# PE 18:0_18:3

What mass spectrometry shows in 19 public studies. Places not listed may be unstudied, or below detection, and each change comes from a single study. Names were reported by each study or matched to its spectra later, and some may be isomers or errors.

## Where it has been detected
liver (Mus musculus) [3 studies]
blood plasma (Homo sapiens) [2 studies]
bulb (Allium sativum) [1 study]
aerial parts (Arabidopsis thaliana) [1 study]
skeletal muscle (Danio rerio) [1 study]
head (Drosophila melanogaster) [1 study]
fruit (Fragaria x ananassa) [1 study]
whole body (Haemonchus contortus) [1 study]
tongue (Homo sapiens) [1 study]
MCF-7 cells (Homo sapiens) [1 study]
T-47D cells (Homo sapiens) [1 study]
A549 cells (Homo sapiens) [1 study]
Hep3B cells (Homo sapiens) [1 study]
leaf (Lactuca sativa) [1 study]
liver (Macaca fascicularis) [1 study]
blood serum (Macaca fascicularis) [1 study]
hepatic portal vein serum (Macaca fascicularis) [1 study]
fruit (Malus domestica) [1 study]
bone marrow-derived macrophages (Mus musculus) [1 study]
embryonic fibroblasts (Mus musculus) [1 study]
brain (Mus musculus) [1 study]
spleen (Myotis lucifugus) [1 study]
spleen (Myotis lucifugus with Pseudogymnoascus destructans) [1 study]
white adipose tissue (Myotis lucifugus) [1 study]
leaf (Ocimum basilicum) [1 study]
aerial parts (Oryza sativa) [1 study]
fruit (Solanum lycopersicum) [1 study]
aerial parts (Solanum melongena) [1 study]

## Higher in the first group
bone marrow-derived macrophages from male C57BL/6J mice | TLR2 ligand (48 h) vs untreated | 2.7x (n=4)
bone marrow-derived macrophages from male C57BL/6J mice | TLR4 ligand (48 h) vs untreated | 1.8x (n=4)
bone marrow-derived macrophages from male C57BL/6J mice | TLR7 ligand (48 h) vs untreated | 3.3x (n=4)
bone marrow-derived macrophages from male C57BL/6J mice | TLR9 ligand (48 h) vs untreated | 3.5x (n=4); this study has 5 more such comparisons
bone marrow-derived macrophages differentiated in culture from C57BL/6J mice | TLR7 ligand (24 h) vs untreated | 1.8x (n=4)
bone marrow-derived macrophages differentiated in culture from C57BL/6J mice | TLR9 ligand (24 h) vs untreated | 1.7x (n=4)
bone marrow-derived macrophages differentiated in culture from C57BL/6J mice | TLR2 ligand (48 h) vs untreated | 2.6x (n=4)
bone marrow-derived macrophages differentiated in culture from C57BL/6J mice | TLR4 ligand (48 h) vs untreated | 1.9x (n=4); this study has 2 more such comparisons
bone marrow-derived macrophages from C57BL/6J mice | TLR2 ligand (48 h) vs untreated, TRIF knockout | 3.8x (n=4)
bone marrow-derived macrophages from C57BL/6J mice | TLR4 ligand (48 h) vs untreated, TRIF knockout | 2.3x (n=3)
bone marrow-derived macrophages from C57BL/6J mice | TLR2 ligand (48 h) vs untreated | 2x (n=4)
bone marrow-derived macrophages from C57BL/6J mice | TLR4 ligand (48 h) vs untreated | 2.4x (n=4)
bone marrow-derived macrophages from C57BL/6J mice | TLR7 ligand (48 h) vs untreated | 2.5x (n=4)
bone marrow-derived macrophages from C57BL/6J mice | TLR9 ligand (48 h) vs untreated | 2.1x (n=4)
bone marrow-derived macrophages from C57BL/6J mice | TLR4 ligand (48 h) vs untreated, in MyD88 knockout | 2.2x (n=4)
bone marrow-derived macrophages from C57BL/6J mice, wild-type | interferon-beta vs untreated | 1.6x (n=4)
bone marrow-derived macrophages from C57BL/6J mice, wild-type | interferon-gamma vs untreated | 1.6x (n=4)
bone marrow-derived macrophages from C57BL/6J mice, wild-type | TLR4 ligand vs untreated | 2.4x (n=4)
bone marrow-derived macrophages from C57BL/6J mice, wild-type | TLR4 ligand plus interferon-gamma vs untreated | 2.6x (n=4); this study has 3 more such comparisons

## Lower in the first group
peripheral blood serum of aged male cynomolgus macaques | high-fat high-sugar diet vs chow diet control | 5x (n=3)
human Hep3B cells expressing wild-type PNPLA3 | oleic acid (24 h) vs basal medium, in wild-type PNPLA3 cells | 2.4x (n=12)
human Hep3B cells expressing PNPLA3(I148M) | oleic acid (24 h) vs basal medium, in PNPLA3(I148M) cells | 2.1x (n=12)
liver of adult male mice | chronic 10% CCl4 vs olive oil control | 2.4x (n=6)
liver of adult male mice | acute 5% CCl4 vs olive oil control | 1.5x (n=6)